## LOC361985 Isoform of Q5XII8, LOC361985 protein, Rattus norvegicus

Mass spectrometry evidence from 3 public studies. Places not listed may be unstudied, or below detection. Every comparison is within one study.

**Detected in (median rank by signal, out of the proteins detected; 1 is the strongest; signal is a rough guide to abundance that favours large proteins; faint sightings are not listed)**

- frontal cortex: rank 4100 of 6700 (1 study)
- neurointermediate lobe of pituitary: rank 4500 of 7800 (1 study)

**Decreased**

- 3 days of differentiation vs undifferentiated myoblasts [membrane-enriched fraction of rat L6 myoblast cell line differentiated into myotubes]: 1.4-fold (n=3)